Nucleolar protein 58 (nop58) in Danio rerio

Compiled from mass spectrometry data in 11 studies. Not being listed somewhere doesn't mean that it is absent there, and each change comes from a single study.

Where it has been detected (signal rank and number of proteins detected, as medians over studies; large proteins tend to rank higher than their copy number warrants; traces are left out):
PAC2 cells [no. 420 of 6400 (1 study)]
gut [no. 140 of 480 (1 study)]
larval trunk [no. 920 of 5700 (1 study)]
liver [no. 1100 of 5200 (1 study)]
larva [no. 580 of 1300 (1 study)]
endothelial cells [no. 740 of 2000 (1 study)]
atrium [no. 1800 of 5300 (1 study)]
ventricle [no. 1800 of 5000 (1 study)]
embryo [no. 1300 of 2700 (2 studies, 880 to 1700)]
gastrointestinal tract [no. 1100 of 1700 (1 study)]
sperm [no. 2900 of 4700 (1 study)]